**ITGB5 – Integrin beta in Equus caballus**

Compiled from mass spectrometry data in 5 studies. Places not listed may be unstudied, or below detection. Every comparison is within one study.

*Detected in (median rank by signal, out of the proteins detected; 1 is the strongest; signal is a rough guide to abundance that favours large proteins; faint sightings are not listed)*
myofibroblasts: no. 390 of 3200 (1 study)
superficial digital flexor tendon: no. 890 of 4600 (1 study)
articular cartilage: no. 880 of 3000 (1 study)
deep digital flexor tendon: no. 1200 of 3900 (1 study)
common digital extensor tendon: no. 1700 of 3800 (1 study)
right atrium: no. 2000 of 4800 (1 study)
right ventricle: no. 2100 of 4600 (1 study)
left ventricle: no. 2100 of 4500 (1 study)
endometrium: no. 1400 of 2000 (1 study)
left atrium: no. 2200 of 4500 (1 study)

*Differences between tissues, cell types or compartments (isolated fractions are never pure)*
deep digital flexor tendon vs common digital extensor tendon — Equus caballus — 1.7x higher (n=19)
superficial digital flexor tendon vs common digital extensor tendon — Equus caballus — 2.2x higher (n=19)